osy Oskyddad, isoform A, Drosophila melanogaster

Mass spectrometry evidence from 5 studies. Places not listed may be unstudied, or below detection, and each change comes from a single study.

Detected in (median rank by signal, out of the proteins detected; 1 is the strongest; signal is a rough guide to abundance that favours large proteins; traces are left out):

* whole body — no. 1100 of 4300 (2 studies, 1000 to 1200)
* head — no. 2000 of 5300 (3 studies, 990 to 2300)
* prepupa — no. 4300 of 6900 (1 study)